hgap-1 (Heterodimeric GTPase Activating Protein subunit) in Caenorhabditis elegans [V6CLC2]

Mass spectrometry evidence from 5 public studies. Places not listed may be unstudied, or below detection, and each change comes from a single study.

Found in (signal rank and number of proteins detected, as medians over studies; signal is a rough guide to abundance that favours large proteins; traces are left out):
- young adult — no. 2900 of 5200 (2 studies, 2300 to 3400)

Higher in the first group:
- day 6 vs day 0, wild type [insoluble protein aggregates from Caenorhabditis elegans]: 1.8x (n=3)

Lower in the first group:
- UV-B (60 mJ/cm2, 6 h) vs mock treatment [whole L1 larvae of Caenorhabditis elegans (wild type N2)]: 1.6x (n=5)
- added Sip1 vs no added chaperone [insoluble fraction of lysate from non-synchronized hsp-17 deletion Caenorhabditis elegans heated at 37 °C]: 1.7x (n=4)